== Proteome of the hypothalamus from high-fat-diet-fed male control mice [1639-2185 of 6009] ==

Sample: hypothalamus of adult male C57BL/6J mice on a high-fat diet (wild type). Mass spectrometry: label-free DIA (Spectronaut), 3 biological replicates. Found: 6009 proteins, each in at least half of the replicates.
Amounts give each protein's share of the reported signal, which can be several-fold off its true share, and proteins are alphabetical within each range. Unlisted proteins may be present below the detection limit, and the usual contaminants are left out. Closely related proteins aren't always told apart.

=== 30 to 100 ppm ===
* Abce1 (ATP-binding cassette sub-family E member 1)
* Abhd14b (Isoform of Q8VCR7, AB hydrolase-1 domain-containing protein)
* Abhd16a (Phosphatidylserine lipase ABHD16A)
* Abhd6 (Monoacylglycerol lipase ABHD6)
* Abi1 (Abl interactor 1)
* Ablim1 (Isoform of Q8K4G5, Actin-binding LIM protein 1)
* Acaca (Acetyl-CoA carboxylase 1)
* Acp1 (Low molecular weight phosphotyrosine protein phosphatase)
* Acp2 (Lysosomal acid phosphatase)
* Acsf3 (Malonate--CoA ligase ACSF3, mitochondrial)
* Acsl1 (Long-chain-fatty-acid--CoA ligase 1)
* Acss2 (Acetyl-coenzyme A synthetase, cytoplasmic)
* Actr10 (Actin-related protein 10)
* Adcy2 (Adenylate cyclase type 2)
* Adcyap1r1 (Pituitary adenylate cyclase-activating polypeptide type I receptor)
* Add3 (Gamma-adducin)
* Adgrg1 (Adhesion G-protein coupled receptor G1)
* Adgrl3 (Adhesion G protein-coupled receptor L3)
* Adpgk (ADP-dependent glucokinase)
* Adss2 (Adenylosuccinate synthetase isozyme 2)
* Agap1 (Isoform of Q8BXK8, Arf-GAP with GTPase, ANK repeat and PH domain-containing protein 1)
* Agfg1 (Arf-GAP domain and FG repeat-containing protein 1)
* Agpat4 (1-acyl-sn-glycerol-3-phosphate acyltransferase delta)
* Agrp (Agouti-related protein)
* Aida (Axin interactor, dorsalization-associated protein)
* Aimp1 (Aminoacyl tRNA synthase complex-interacting multifunctional protein 1)
* Aimp2 (Aminoacyl tRNA synthase complex-interacting multifunctional protein 2)
* Aldh3a2 (Aldehyde dehydrogenase family 3 member A2)
* Aldoc (Fructose-bisphosphate aldolase C)
* Amer2 (APC membrane recruitment protein 2)
* Anln (Anillin)
* Anxa2 (Annexin A2)
* Anxa3 (Annexin A3)
* Ap1g1 (AP-1 complex subunit gamma-1)
* Ap1m1 (AP-1 complex subunit mu-1)
* Ap3b1 (AP-3 complex subunit beta-1)
* Ap3m2 (AP-3 complex subunit mu-2)
* Apba1 (Amyloid-beta A4 precursor protein-binding family A member 1)
* Apex1 (DNA repair nuclease/redox regulator APEX1)
* Aplp2 (Isoform of Q06335, Amyloid-like protein 2)
* Apmap (Adipocyte plasma membrane-associated protein)
* Araf (Isoform of P04627, Non-specific serine/threonine protein kinase)
* Arfip2 (Arfaptin-2)
* Arhgap44 (Rho GTPase-activating protein 44)
* Arhgdib (Rho GDP-dissociation inhibitor 2)
* Arl1 (ADP-ribosylation factor-like protein 1)
* Arl2 (ADP-ribosylation factor-like protein 2)
* Arl6 (ADP-ribosylation factor-like protein 6)
* Armc6 (Armadillo repeat-containing protein 6)
* Armt1 (Damage-control phosphatase ARMT1)
* Arpp19 (cAMP-regulated phosphoprotein 19)
* Arrb1 (Beta-arrestin-1)
* Arsa (Arylsulfatase A)
* Asb6 (Ankyrin repeat and SOCS box protein 6)
* Asl (Argininosuccinate lyase)
* Atl2 (Atlastin-2)
* Atp6ap2 (Renin receptor)
* B630019K06Rik (RIKEN cDNA B630019K06 gene)
* Babam2 (BRISC and BRCA1-A complex member 2)
* Baiap2 (BAR/IMD domain-containing adapter protein 2)
* Bcas2 (Pre-mRNA-splicing factor SPF27)
* Bdh1 (D-beta-hydroxybutyrate dehydrogenase, mitochondrial)
* Bles03 (UPF0696 protein C11orf68 homolog)
* Bmerb1 (bMERB domain-containing protein 1)
* Borcs5 (BLOC-1-related complex subunit 5)
* Braf (Serine/threonine-protein kinase B-raf)
* Brinp1 (BMP/retinoic acid-inducible neural-specific protein 1)
* Brsk1 (Serine/threonine-protein kinase BRSK1)
* Bsdc1 (BSD domain-containing protein 1)
* Ca14 (Carbonic anhydrase 14)
* Cacnb1 (Isoform of Q8R3Z5, Calcium channel voltage-dependent subunit beta 1)
* Camk1d (Calcium/calmodulin-dependent protein kinase type 1D)
* Camk2g (Isoform of Q923T9, Calcium/calmodulin-dependent protein kinase)
* Camk4 (Calcium/calmodulin-dependent protein kinase type IV)
* Camlg (Guided entry of tail-anchored proteins factor CAMLG)
* Cap1 (Adenylyl cyclase-associated protein 1)
* Cars1 (Cysteine--tRNA ligase, cytoplasmic)
* Cbx3 (Chromobox protein homolog 3)
* Ccar2 (Cell cycle and apoptosis regulator protein 2)
* Ccdc141 (Coiled-coil domain-containing protein 141)
* Ccdc22 (Coiled-coil domain-containing protein 22)
* Ccdc85a (Coiled-coil domain-containing protein 85A)
* Ccdc92 (Coiled-coil domain-containing protein 92)
* Cd82 (CD82 antigen)
* Cdc37 (Hsp90 co-chaperone Cdc37)
* Cdc42ep1 (Cdc42 effector protein 1)
* Chat (Choline O-acetyltransferase)
* Chga (Chromogranin-A)
* Chkb (Choline/ethanolamine kinase)
* Chmp1a (Charged multivesicular body protein 1a)
* Ciapin1 (Anamorsin)
* Ckap5 (Cytoskeleton-associated protein 5)
* Clasp1 (Isoform of Q80TV8, CLIP-associating protein 1)
* Clstn1 (Calsyntenin-1)
* Clvs1 (Clavesin-1)
* Cnbp (CCHC-type zinc finger nucleic acid binding protein)
* Cnn3 (Calponin-3)
* Cntnap2 (Isoform of Q9CPW0, Contactin-associated protein-like 2)
* Col4a1 (Collagen alpha-1(IV) chain)
* Commd9 (COMM domain-containing protein 9)
* Copb2 (Coatomer subunit beta')
* Cops7a (COP9 signalosome complex subunit 7a)
* Copz1 (Coatomer subunit zeta-1)
* Coro2a (Coronin-2A)
* Cpsf6 (Isoform of Q6NVF9, Cleavage and polyadenylation specificity factor subunit 6)
* Cpt1a (Carnitine O-palmitoyltransferase 1, liver isoform)
* Cradd (Death domain-containing protein CRADD)
* Crtc1 (CREB-regulated transcription coactivator 1)
* Crym (Ketimine reductase mu-crystallin)
* Cryzl1 (Quinone oxidoreductase-like protein 1)
* Csde1 (Cold shock domain-containing protein E1)
* Ctnnd1 (Catenin delta-1)
* Ctps1 (CTP synthase 1)
* Cul1 (Cullin-1)
* Cul5 (Cullin-5)
* Cyb5r3 (NADH-cytochrome b5 reductase 3)
* Cyp2d22 (Cytochrome P450 CYP2D22)
* Cyp46a1 (Cholesterol 24-hydroxylase)
* Cystm1 (Cysteine-rich and transmembrane domain-containing protein 1)
* Dag1 (Dystroglycan 1)
* Dbnl (Drebrin-like protein)
* Dcakd (Dephospho-CoA kinase domain-containing protein)
* Dctn4 (Dynactin subunit 4)
* Dcun1d1 (DCN1-like protein 1)
* Ddhd1 (Isoform of Q80YA3, DDHD domain-containing protein)
* Ddost (Dolichyl-diphosphooligosaccharide--protein glycosyltransferase 48 kDa subunit)
* Denr (Density-regulated protein)
* Dhrs7c (Dehydrogenase/reductase SDR family member 7C)
* Diaph1 (Isoform of O08808, Protein diaphanous homolog 1)
* Dip2c (Isoform of E9PWR4, DMAP_binding domain-containing protein)
* Dis3l2 (DIS3-like exonuclease 2)
* Dlgap3 (Disks large-associated protein 3)
* Dlgap4 (Disks large-associated protein 4)
* Dnajc3 (DnaJ homolog subfamily C member 3)
* Drg2 (Developmentally-regulated GTP-binding protein 2)
* Dtna (Dystrobrevin alpha)
* Dtymk (Thymidylate kinase)
* Dync1i2 (Cytoplasmic dynein 1 intermediate chain 2)
* Dync1li2 (Cytoplasmic dynein 1 light intermediate chain 2)
* Ebp (3-beta-hydroxysteroid-Delta(8),Delta(7)-isomerase)
* Ech1 (Delta(3,5)-Delta(2,4)-dienoyl-CoA isomerase, mitochondrial)
* Echs1 (Enoyl-CoA hydratase, mitochondrial)
* Eef1e1 (Eukaryotic translation elongation factor 1 epsilon-1)
* Efr3b (Protein EFR3 homolog B)
* Ehd4 (EH domain-containing protein 4)
* Eif2b1 (Translation initiation factor eIF2B subunit alpha)
* Eif3c (Eukaryotic translation initiation factor 3 subunit C)
* Eif3k (Eukaryotic translation initiation factor 3 subunit K)
* Elavl3 (ELAV-like protein 3)
* Elavl4 (ELAV-like protein 4)
* Elfn2 (Protein phosphatase 1 regulatory subunit 29)
* Elp2 (Elongator complex protein 2)
* Emb (Embigin)
* Enpp6 (Glycerophosphocholine cholinephosphodiesterase ENPP6)
* Epdr1 (Mammalian ependymin-related protein 1)
* Ephx1 (Epoxide hydrolase 1)
* Epn2 (Isoform of Q8CHU3, ENTH domain-containing protein)
* Erc2 (ERC protein 2)
* Ergic1 (Endoplasmic reticulum-Golgi intermediate compartment protein 1)
* Exoc2 (Exocyst complex component 2)
* Exoc6b (Exocyst complex component 6B)
* Exoc7 (Exocyst complex component 7)
* Exog (Nuclease EXOG, mitochondrial)
* Fam131b (Isoform of Q3TY60, Protein FAM131B)
* Fam171a2 (Protein FAM171A2)
* Fbxl16 (F-box/LRR-repeat protein 16)
* Fdps (Farnesyl pyrophosphate synthase)
* Fech (Ferrochelatase, mitochondrial)
* Filip1 (Filamin-A-interacting protein 1)
* Fkbp8 (Peptidyl-prolyl cis-trans isomerase FKBP8)
* Flad1 (FAD synthase)
* Fnta (Protein farnesyltransferase/geranylgeranyltransferase type-1 subunit alpha)
* Frmd4a (FERM domain-containing protein 4A)
* Fut8 (Alpha-(1,6)-fucosyltransferase)
* Fxr1 (RNA-binding protein FXR1)
* Gabrg2 (Gamma-aminobutyric acid receptor subunit gamma-2)
* Gamt (Guanidinoacetate N-methyltransferase)
* Gapvd1 (GTPase-activating protein and VPS9 domain-containing protein 1)
* Gar1 (H/ACA ribonucleoprotein complex subunit 1)
* Gba1 (Lysosomal acid glucosylceramidase)
* Gcdh (Glutaryl-CoA dehydrogenase, mitochondrial)
* Gcn1 (Stalled ribosome sensor GCN1)
* Gfra2 (GDNF family receptor alpha-2)
* Gltp (Glycolipid transfer protein)
* Gm4756 (Predicted gene 4756)
* Gnb4 (Guanine nucleotide-binding protein subunit beta-4)
* Gng2 (Guanine nucleotide-binding protein G(I)/G(S)/G(O) subunit gamma-2)
* Gnl1 (Guanine nucleotide-binding protein-like 1)
* Gpc4 (Glypican-4)
* Gpr37 (Prosaposin receptor GPR37)
* Gpt (Alanine aminotransferase 1)
* Gria2 (Glutamate receptor 2)
* Grid2 (Glutamate receptor ionotropic, delta-2)
* Grk2 (Beta-adrenergic receptor kinase 1)
* Grm2 (Metabotropic glutamate receptor 2)
* Grm3 (Metabotropic glutamate receptor 3)
* Gspt1 (Eukaryotic peptide chain release factor GTP-binding subunit ERF3A)
* Gstk1 (Glutathione S-transferase kappa 1)
* Gstm7 (Isoform of Q80W21, Glutathione transferase)
* Gstt1 (Glutathione S-transferase theta-1)
* Gys1 (Glycogen [starch] synthase, muscle)
* H2az1/H2az2 (Histone H2A.Z)
* Hap1 (Huntingtin-associated protein 1)
* Hddc2 (5'-deoxynucleotidase HDDC2)
* Hdgf (Hepatoma-derived growth factor)
* Hdhd3 (Haloacid dehalogenase-like hydrolase domain-containing protein 3)
* Hexb (Beta-hexosaminidase subunit beta)
* Hgs (Hepatocyte growth factor-regulated tyrosine kinase substrate)
* Hook3 (Protein Hook homolog 3)
* Hsd17b11 (Estradiol 17-beta-dehydrogenase 11)
* Hsd17b8 ((3R)-3-hydroxyacyl-CoA dehydrogenase)
* Hspa2 (Heat shock-related 70 kDa protein 2)
* Hspb1 (Heat shock protein beta-1)
* Huwe1 (E3 ubiquitin-protein ligase HUWE1)
* Hycc2 (Hyccin 2)
* Iars1 (Isoleucine--tRNA ligase, cytoplasmic)
* Igbp1 (Immunoglobulin-binding protein 1)
* Igsf1 (Immunoglobulin superfamily member 1)
* Ildr2 (Immunoglobulin-like domain-containing receptor 2)
* Ilf3 (Interleukin enhancer-binding factor 3)
* Inpp4a (Isoform of Q9EPW0, Phosphatidylinositol-3,4-bisphosphate 4-phosphatase)
* Iqsec3 (IQ motif and SEC7 domain-containing protein 3)
* Irak4 (Interleukin-1 receptor-associated kinase 4)
* Irgq (Immunity-related GTPase family Q protein)
* Iscu (Iron-sulfur cluster assembly enzyme ISCU)
* Isoc1 (Isochorismatase domain-containing protein 1)
* Ist1 (IST1 homolog)
* Itih2 (Inter-alpha-trypsin inhibitor heavy chain H2)
* Itm2b (Integral membrane protein 2B)
* Itm2c (Integral membrane protein 2C)
* Itsn2 (Intersectin-2)
* Kars1 (Lysine--tRNA ligase)
* Kbtbd11 (Kelch repeat and BTB domain-containing protein 11)
* Kcna1 (Potassium voltage-gated channel subfamily A member 1)
* Kcna3 (Potassium voltage-gated channel subfamily A member 3)
* Kcna6 (Potassium voltage-gated channel subfamily A member 6)
* Kctd12 (BTB/POZ domain-containing protein KCTD12)
* Kctd16 (BTB/POZ domain-containing protein KCTD16)
* Kif3a (Kinesin-like protein KIF3A)
* Kifap3 (Kinesin-associated protein 3)
* Kpna3 (Importin subunit alpha-4)
* L1cam (Isoform of P11627, L1 cell adhesion molecule)
* Larp1 (La-related protein 1)
* Lgmn (Legumain)
* Llgl1 (Lethal(2) giant larvae protein homolog 1)
* Lman1 (Protein ERGIC-53)
* Lman2 (Vesicular integral-membrane protein VIP36)
* Lman2l (Isoform of P59481, VIP36-like protein)
* Lmnb1 (Lamin-B1)
* Lnpep (Leucyl-cystinyl aminopeptidase)
* Luc7l2 (Putative RNA-binding protein Luc7-like 2)
* Lyplal1 (Lysophospholipase-like protein 1)
* Macrod2 (ADP-ribose glycohydrolase MACROD2)
* Madd (Isoform of Q80U28, MAP kinase-activating death domain protein)
* Magee2 (MAGE family member E2)
* Magi2 (Membrane-associated guanylate kinase, WW and PDZ domain-containing protein 2)
* Man2c1 (Alpha-mannosidase 2C1)
* Manf (Mesencephalic astrocyte-derived neurotrophic factor)
* Map1b (Microtubule-associated protein 1B)
* Map2k7 (Dual specificity mitogen-activated protein kinase kinase 7)
* Map6 (Microtubule-associated protein 6)
* Mapk8ip3 (C-Jun-amino-terminal kinase-interacting protein 3)
* Mark2 (Serine/threonine-protein kinase MARK2)
* Mcee (Methylmalonyl-CoA epimerase, mitochondrial)
* Mesd (LRP chaperone MESD)
* MGI:1919494 (Protein C19orf12 homolog)
* Mix23 (Protein MIX23)
* Mlec (Malectin)
* Mlf2 (Myeloid leukemia factor 2)
* Mlst8 (Target of rapamycin complex subunit LST8)
* Mlycd (Malonyl-CoA decarboxylase, mitochondrial)
* Mmab (Corrinoid adenosyltransferase MMAB)
* Mobp (Myelin-associated oligodendrocyte basic protein)
* Mpc2 (Mitochondrial pyruvate carrier 2)
* Mrpl10 (Large ribosomal subunit protein uL10m)
* Mrps28 (Small ribosomal subunit protein bS1m)
* Msn (Moesin)
* Msra (Mitochondrial peptide methionine sulfoxide reductase)
* Mtch1 (Mitochondrial carrier homolog 1)
* Mtm1 (Myotubularin)
* Mtmr9 (Myotubularin-related protein 9)
* Mug1 (Murinoglobulin-1)
* Myh9 (Myosin-9)
* Myom2 (Myomesin 2)
* Naa10 (N-alpha-acetyltransferase 10)
* Naa15 (Isoform of Q80UM3, N-alpha-acetyltransferase 15, NatA auxiliary subunit)
* Nadk2 (NAD kinase 2, mitochondrial)
* Nae1 (NEDD8-activating enzyme E1 regulatory subunit)
* Napb (Beta-soluble NSF attachment protein)
* Ndufa11 (NADH dehydrogenase [ubiquinone] 1 alpha subcomplex subunit 11)
* Ndufaf3 (NADH dehydrogenase [ubiquinone] 1 alpha subcomplex assembly factor 3)
* Ndufaf4 (NADH dehydrogenase [ubiquinone] 1 alpha subcomplex assembly factor 4)
* Nedd4l (E3 ubiquitin-protein ligase NEDD4-like)
* Neo1 (Isoform of P97798, Neogenin)
* Nf1 (Neurofibromin)
* Nherf1 (Na(+)/H(+) exchange regulatory cofactor NHE-RF1)
* Nid1 (Nidogen-1)
* Nid2 (Nidogen-2)
* Nif3l1 (NIF3-like protein 1)
* Nipsnap2 (Isoform of O55126, NIPSNAP domain-containing protein)
* Nlgn2 (Neuroligin-2)
* Nme3 (Nucleoside diphosphate kinase 3)
* Nomo1 (BOS complex subunit NOMO1)
* Nop56 (Nucleolar protein 56)
* Npepl1 (Probable aminopeptidase NPEPL1)
* Npy (Pro-neuropeptide Y)
* Nrip2 (Nuclear receptor-interacting protein 2)
* Nrp2 (Neuropilin-2)
* Nrsn1 (Neurensin-1)
* Nrxn3 (Neurexin-3)
* Nsdhl (Sterol-4-alpha-carboxylate 3-dehydrogenase, decarboxylating)
* Nt5c3a (Cytosolic 5'-nucleotidase 3A)
* Nt5c3b (7-methylguanosine phosphate-specific 5'-nucleotidase)
* Nts (Neurotensin/neuromedin N)
* Nubpl (Iron-sulfur cluster transfer protein NUBPL)
* Nucb1 (Nucleobindin-1)
* Nudt16 (U8 snoRNA-decapping enzyme)
* Nudt2 (Bis(5'-nucleosyl)-tetraphosphatase [asymmetrical])
* Nudt21 (Cleavage and polyadenylation specificity factor subunit 5)
* Osbp (Oxysterol-binding protein 1)
* Oscp1 (Protein OSCP1)
* Oxr1 (Oxidation resistance protein 1)
* Oxt (Oxytocin-neurophysin 1)
* Pacsin2 (Protein kinase C and casein kinase substrate in neurons protein 2)
* Pacsin3 (Protein kinase C and casein kinase II substrate protein 3)
* Padi2 (Protein-arginine deiminase type-2)
* Paip1 (Isoform of Q8VE62, MIF4G domain-containing protein)
* Palm (Paralemmin-1)
* Paox (Peroxisomal N(1)-acetyl-spermine/spermidine oxidase)
* Pcbd2 (Isoform of Q9CZL5, 4a-hydroxytetrahydrobiopterin dehydratase)
* Pcbp3 (Poly(rC)-binding protein 3)
* Pck1 (Phosphoenolpyruvate carboxykinase, cytosolic [GTP])
* Pcyt2 (Ethanolamine-phosphate cytidylyltransferase)
* Pdap1 (28 kDa heat- and acid-stable phosphoprotein)
* Pdcd10 (Programmed cell death protein 10)
* Pde1a (Dual specificity calcium/calmodulin-dependent 3',5'-cyclic nucleotide phosphodiesterase 1A)
* Pdia6 (Isoform of Q922R8, Protein disulfide-isomerase A6)
* Pdk2 ([Pyruvate dehydrogenase (acetyl-transferring)] kinase isozyme 2, mitochondrial)
* Pdp1 ([Pyruvate dehydrogenase [acetyl-transferring]]-phosphatase 1, mitochondrial)
* Pdxdc1 (Pyridoxal-dependent decarboxylase domain-containing protein 1)
* Pgap1 (GPI inositol-deacylase)
* Pgs1 (CDP-diacylglycerol--glycerol-3-phosphate 3-phosphatidyltransferase, mitochondrial)
* Phf5a (PHD finger-like domain-containing protein 5A)
* Phka1 (Phosphorylase b kinase regulatory subunit alpha, skeletal muscle isoform)
* Phyhipl (Phytanoyl-CoA hydroxylase-interacting protein-like)
* Picalm (Phosphatidylinositol-binding clathrin assembly protein)
* Pigk (GPI-anchor transamidase)
* Pin1 (Peptidyl-prolyl cis-trans isomerase NIMA-interacting 1)
* Pip4p2 (Type 2 phosphatidylinositol 4,5-bisphosphate 4-phosphatase)
* Pitpnm1 (Membrane-associated phosphatidylinositol transfer protein 1)
* Pkia (cAMP-dependent protein kinase inhibitor alpha)
* Pkp4 (Plakophilin-4)
* Plcb4 (1-phosphatidylinositol 4,5-bisphosphate phosphodiesterase)
* Plcxd3 (PI-PLC X domain-containing protein 3)
* Pld3 (5'-3' exonuclease PLD3)
* Plekhg3 (Pleckstrin homology domain-containing family G member 3)
* Plppr4 (Phospholipid phosphatase-related protein type 4)
* Plxnb2 (Plexin-B2)
* Pmch (Pro-MCH)
* Pmm1 (Phosphomannomutase 1)
* Pmpcb (Mitochondrial-processing peptidase subunit beta)
* Pnn (Pinin)
* Pnp (Purine nucleoside phosphorylase)
* Pnpt1 (Polyribonucleotide nucleotidyltransferase 1, mitochondrial)
* Pomgnt2 (Protein O-linked-mannose beta-1,4-N-acetylglucosaminyltransferase 2)
* Ppif (Peptidyl-prolyl cis-trans isomerase F, mitochondrial)
* Ppm1e (Protein phosphatase 1E)
* Ppp1r1b (Protein phosphatase 1 regulatory subunit 1B)
* Ppp1r9a (Protein phosphatase 1, regulatory subunit 9A)
* Ppp2r5d (Serine/threonine-protein phosphatase 2A 56 kDa regulatory subunit)
* Ppt1 (Palmitoyl-protein thioesterase 1)
* Preb (Guanine nucleotide-exchange factor SEC12)
* Prpsap1 (Phosphoribosyl pyrophosphate synthase-associated protein 1)
* Prpsap2 (Phosphoribosyl pyrophosphate synthase-associated protein 2)
* Prrc2a (Protein PRRC2A)
* Prrt1 (Proline-rich transmembrane protein 1)
* Prrt3 (Proline-rich transmembrane protein 3)
* Prune2 (Protein prune homolog 2)
* Psmb1 (Proteasome subunit beta type-1)
* Ptgr3 (Prostaglandin reductase-3)
* Ptpra (Receptor-type tyrosine-protein phosphatase alpha)
* Ptprn (Receptor-type tyrosine-protein phosphatase-like N)
* Pts (6-pyruvoyl tetrahydrobiopterin synthase)
* Puf60 (Poly(U)-binding-splicing factor PUF60)
* Qars1 (Glutamine--tRNA ligase)
* Qki (KH domain-containing RNA-binding protein QKI)
* Rab3gap1 (Rab3 GTPase-activating protein catalytic subunit)
* Rab4b (Ras-related protein Rab-4B)
* Rabgef1 (Rab5 GDP/GTP exchange factor)
* Rabggta (Geranylgeranyl transferase type-2 subunit alpha)
* Rae1 (mRNA export factor)
* Ranbp6 (Ran-binding protein 6)
* Rap2b (Ras-related protein Rap-2b)
* Rapgef2 (Rap guanine nucleotide exchange factor 2)
* Rasgrp2 (RAS guanyl-releasing protein 2)
* Rbbp4 (Histone-binding protein RBBP4)
* Rbfox2 (RNA binding protein fox-1 homolog 2)
* Rcan1 (Calcipressin-1)
* Rcn1 (Reticulocalbin-1)
* Rer1 (Protein RER1)
* Rgs17 (Isoform of Q9QZB0, Regulator of G-protein-signaling 17)
* Rhog (Rho-related GTP-binding protein RhoG)
* Rhot1 (Mitochondrial Rho GTPase 1)
* Rims1 (Regulating synaptic membrane exocytosis protein 1)
* Rims2 (Isoform of Q9EQZ7, Regulating synaptic membrane exocytosis 2)
* Rnmt (mRNA cap guanine-N(7) methyltransferase)
* Rogdi (Protein rogdi homolog)
* Rpl10 (Large ribosomal subunit protein uL16)
* Rpl13a (Large ribosomal subunit protein uL13)
* Rpl31 (Large ribosomal subunit protein eL31)
* Rpl35a (Large ribosomal subunit protein eL33)
* Rpl4 (Large ribosomal subunit protein uL4)
* Rps11 (Small ribosomal subunit protein uS17)
* Rps15 (Small ribosomal subunit protein uS19)
* Rps2 (Small ribosomal subunit protein uS5)
* Rps28 (Small ribosomal subunit protein eS28)
* Rragb (Ras-related GTP-binding protein B)
* Rragc (Ras-related GTP-binding protein C)
* RtcA (RNA 3'-terminal phosphate cyclase)
* Rundc3a (RUN domain-containing protein 3A)
* Ruvbl2 (RuvB-like 2)
* Safb (Scaffold attachment factor B1)
* Sarnp (SAP domain-containing ribonucleoprotein)
* Sart3 (Spliceosome associated factor 3, U4/U6 recycling protein)
* Sbf1 (Myotubularin-related protein 5)
* Scamp3 (Secretory carrier-associated membrane protein 3)
* Scn3b (Sodium channel regulatory subunit beta-3)
* Scrn3 (Secernin-3)
* Sec14l2 (SEC14-like protein 2)
* Sec23ip (SEC23-interacting protein)
* Sec61b (Protein transport protein Sec61 subunit beta)
* Selenom (Selenoprotein M)
* Selenoo (Protein adenylyltransferase SelO, mitochondrial)
* Serpina1d (Alpha-1-antitrypsin 1-4)
* Serpina3k (Isoform of P07759, Serine protease inhibitor A3K)
* Serpinc1 (Antithrombin-III)
* Setd7 (Histone-lysine N-methyltransferase SETD7)
* Sf1 (Splicing factor 1)
* Sf3b3 (Splicing factor 3B subunit 3)
* Sik3 (Serine/threonine-protein kinase SIK3)
* Slc14a1 (Urea transporter 1)
* Slc27a4 (Long-chain fatty acid transport protein 4)
* Slc38a3 (Sodium-coupled neutral amino acid transporter 3)
* Slc39a12 (Zinc transporter ZIP12)
* Slc39a7 (Zinc transporter SLC39A7)
* Slc4a10 (Sodium-driven chloride bicarbonate exchanger)
* Slc4a8 (Electroneutral sodium bicarbonate exchanger 1)
* Slc7a10 (Asc-type amino acid transporter 1)
* Slc9a7 (Sodium/hydrogen exchanger 7)
* Sltm (SAFB-like transcription modulator)
* Smpd3 (Sphingomyelin phosphodiesterase 3)
* Sms (Spermine synthase)
* Sncg (Gamma-synuclein)
* Snph (Syntaphilin)
* Snrpa1 (U2 small nuclear ribonucleoprotein A')
* Snrpb (Small nuclear ribonucleoprotein-associated protein B)
* Snrpd1 (Small nuclear ribonucleoprotein Sm D1)
* Snrpd2 (Small nuclear ribonucleoprotein Sm D2)
* Snrpd3 (Small nuclear ribonucleoprotein Sm D3)
* Sort1 (Sortilin)
* Spag9 (C-Jun-amino-terminal kinase-interacting protein 4)
* Spon1 (Spondin-1)
* Sptb (Isoform of P15508, Spectrin beta chain)
* Sqor (Sulfide:quinone oxidoreductase, mitochondrial)
* Srp9 (Signal recognition particle 9 kDa protein)
* Srrm2 (Serine/arginine repetitive matrix protein 2)
* Srsf5 (Serine/arginine-rich splicing factor 5)
* Ssr4 (Translocon-associated protein subunit delta)
* Stat5a (Signal transducer and activator of transcription 5A)
* Stk39 (STE20/SPS1-related proline-alanine-rich protein kinase)
* Stmn3 (Stathmin-3)
* Strn (Striatin)
* Strn3 (Striatin-3)
* Stt3a (Dolichyl-diphosphooligosaccharide--protein glycosyltransferase subunit STT3A)
* Stx1b (Syntaxin-1B)
* Stx4 (Syntaxin-4)
* Stxbp5l (Syntaxin-binding protein 5-like)
* Stxbp6 (Syntaxin-binding protein 6)
* Sub1 (Activated RNA polymerase II transcriptional coactivator p15)
* Sugp2 (SURP and G-patch domain-containing protein 2)
* Sumo1 (Small ubiquitin-related modifier 1)
* Sumo3 (Small ubiquitin-related modifier 3)
* Surf4 (Surfeit locus protein 4)
* Susd2 (Sushi domain-containing protein 2)
* Svip (Small VCP/p97-interacting protein)
* Syncrip (Heterogeneous nuclear ribonucleoprotein Q)
* Syne1 (Nesprin-1)
* Sypl1 (Synaptophysin-like protein 1)
* Syt1 (Synaptotagmin-1)
* Syt7 (Isoform of Q9R0N7, Synaptotagmin-7)
* Tardbp (TAR DNA-binding protein 43)
* Tbc1d17 (TBC1 domain family member 17)
* Tbcd (Tubulin-specific chaperone D)
* Tecpr1 (Tectonin beta-propeller repeat-containing protein 1)
* Tecr (Isoform of Q9CY27, Very-long-chain enoyl-CoA reductase)
* Tfam (Transcription factor A, mitochondrial)
* Thtpa (Thiamine-triphosphatase)
* Timm13 (Mitochondrial import inner membrane translocase subunit Tim13)
* Timm8a1 (Mitochondrial import inner membrane translocase subunit Tim8 A)
* Timm8b (Mitochondrial import inner membrane translocase subunit Tim8 B)
* Tjp2 (Tight junction protein 2)
* Tlcd1 (TLC domain-containing protein 1)
* Tmed4 (Transmembrane emp24 domain-containing protein 4)
* Tmed7 (GOLD domain-containing protein)
* Tmed9 (Transmembrane emp24 domain-containing protein 9)
* Tom1l2 (TOM1-like protein 2)
* Tomm34 (Mitochondrial import receptor subunit TOM34)
* Tomm40 (Mitochondrial import receptor subunit TOM40 homolog)
* Tp53bp1 (TP53-binding protein 1)
* Tpbg (Trophoblast glycoprotein)
* Tppp3 (Tubulin polymerization-promoting protein family member 3)
* Tra2b (Transformer-2 protein homolog beta)
* Trappc6b (Trafficking protein particle complex subunit 6B)
* Trim32 (E3 ubiquitin-protein ligase TRIM32)
* Trim9 (E3 ubiquitin-protein ligase TRIM9)
* Trmt10a (Isoform of Q8C1Z8, RNA (guanine-9-)-methyltransferase domain-containing protein 2)
* Trnt1 (CCA tRNA nucleotidyltransferase 1, mitochondrial)
* Tsc22d3 (TSC22 domain family protein 3)
* Tsfm (Elongation factor Ts, mitochondrial)
* Ttc7b (Tetratricopeptide repeat protein 7B)
* Ttr (Transthyretin)
* Tusc3 (Dolichyl-diphosphooligosaccharide--protein glycosyltransferase subunit TUSC3)
* Twf2 (Twinfilin-2)
* U2af1 (Splicing factor U2AF 35 kDa subunit)
* Ube2i (SUMO-conjugating enzyme UBC9)
* Ube2q1 (Ubiquitin-conjugating enzyme E2 Q1)
* Ube2z (Ubiquitin-conjugating enzyme E2 Z)
* Ubfd1 (Ubiquitin domain-containing protein UBFD1)
* Ubqln4 (Ubiquilin-4)
* Ubr4 (E3 ubiquitin-protein ligase UBR4)
* Ubxn1 (UBX domain-containing protein 1)
* Uchl3 (Ubiquitin carboxyl-terminal hydrolase isozyme L3)
* Usp7 (Isoform of Q6A4J8, Ubiquitin carboxyl-terminal hydrolase 7)
* Vamp4 (Vesicle-associated membrane protein 4)
* Vbp1 (Prefoldin subunit 3)
* Vcl (Vinculin)
* Vcpip1 (Deubiquitinating protein VCPIP1)
* Vmp1 (Vacuole membrane protein 1)
* Vps18 (Vacuolar protein sorting-associated protein 18 homolog)
* Vps26a (Vacuolar protein sorting-associated protein 26A)
* Vps4a (Vacuolar protein sorting-associated protein 4A)
* Washc5 (WASH complex subunit 5)
* Wdfy1 (WD repeat and FYVE domain-containing protein 1)
* Wdr13 (WD repeat-containing protein 13)
* Wwox (WW domain-containing oxidoreductase)
* Yipf5 (Protein YIPF5)
* Znf512 (Zinc finger protein 512)